WDR33 (WD repeat domain 33), Sus scrofa [ENSSSCP00000027380]

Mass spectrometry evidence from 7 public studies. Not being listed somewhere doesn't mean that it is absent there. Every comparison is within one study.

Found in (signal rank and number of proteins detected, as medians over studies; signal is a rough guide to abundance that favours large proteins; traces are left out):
* endometrium	no. 2600 of 5100 (1 study)
* right ventricle	no. 2800 of 5000 (1 study)
* pancreas	no. 3200 of 6900 (1 study)
* pancreatic ductal organoids	no. 3700 of 8300 (1 study)
* anterior pituitary cells	no. 3400 of 6400 (1 study)
* granulosa cells	no. 2900 of 4300 (1 study)
* left atrium	no. 3200 of 5200 (1 study)
* right atrium	no. 3300 of 5200 (1 study)
* left ventricle	no. 3400 of 5000 (1 study)
* liver	no. 3800 of 5600 (1 study)